Saccharomyces cerevisiae CIN5 AP-1-like transcription factor YAP4

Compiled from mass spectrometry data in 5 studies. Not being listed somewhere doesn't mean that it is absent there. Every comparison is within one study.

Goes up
Saccharomyces cerevisiae cells | 42 °C for 60 min vs 25 °C, wild type | quantified only in WT pellet 42C (n=3)
Saccharomyces cerevisiae anchor-away strain cells | 42 °C for 30 min vs 25 °C, control strain | quantified only in Control 42C (n=3)

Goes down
Saccharomyces cerevisiae anchor-away strain cells | Hsf1 depletion with Msn2/Msn4 deletion vs control strain, at 42 °C for 30 min | quantified only in Control 42C (n=3)

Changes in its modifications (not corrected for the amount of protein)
S196 phosphorylation (P40917): Saccharomyces cerevisiae cells grown in synthetic dextrose complete medium | rapamycin for 1 h vs untreated, in npr1 deletion cells | 2.7x higher (n=3)
S196 phosphorylation (P40917): Saccharomyces cerevisiae cells grown in SD medium | PKA inhibitor vs untreated, in exponential growth | 4.7x lower (n=3)
S196 phosphorylation (P40917): Saccharomyces cerevisiae wild-type cells grown in synthetic dextrose complete medium | nitrogen starvation vs exponential growth, wild type | 2x higher (n=6)
S196 phosphorylation (P40917): Saccharomyces cerevisiae BY4741 cells | starvation vs exponential growth | 5.5x lower (n=2)
S41 phosphorylation (P40917): Saccharomyces cerevisiae cells grown in synthetic dextrose complete medium | rapamycin for 1 h vs untreated, in npr1 deletion cells | 3.2x higher (n=3)
S85 phosphorylation (P40917): Saccharomyces cerevisiae cells grown in synthetic dextrose complete medium | rapamycin for 1 h vs untreated, in npr1 deletion cells | 3.8x higher (n=3)
S85 phosphorylation (P40917): Saccharomyces cerevisiae wild-type cells grown in synthetic dextrose complete medium | nitrogen starvation vs exponential growth, wild type | 2x higher (n=6)
S89 phosphorylation (P40917): Saccharomyces cerevisiae cells grown in synthetic dextrose complete medium | rapamycin for 1 h vs untreated, in npr1 deletion cells | 3.1x higher (n=3)
S89 phosphorylation (P40917): Saccharomyces cerevisiae cells grown in SD medium | heat shock vs exponential growth, both untreated | 4.4x higher (n=3)
S89 phosphorylation (P40917): Saccharomyces cerevisiae wild-type cells grown in synthetic dextrose complete medium | nitrogen starvation vs exponential growth, wild type | 1.7x higher (n=6)
S99 phosphorylation (P40917): Saccharomyces cerevisiae cells grown in SD medium | heat shock vs exponential growth, both untreated | quantified only in exponential untreated (n=3)
S99 phosphorylation (P40917): Saccharomyces cerevisiae wild-type cells grown in synthetic dextrose complete medium | nitrogen starvation vs exponential growth, wild type | 3x higher (n=6)
S99 phosphorylation (P40917): Saccharomyces cerevisiae BY4741 cells | starvation vs exponential growth | 4.3x lower (n=2)
T87 phosphorylation (P40917): Saccharomyces cerevisiae wild-type cells grown in synthetic dextrose complete medium | nitrogen starvation vs exponential growth, wild type | 2.6x higher (n=6)
T91 phosphorylation (P40917): Saccharomyces cerevisiae wild-type cells grown in synthetic dextrose complete medium | nitrogen starvation vs exponential growth, wild type | 2.6x higher (n=6)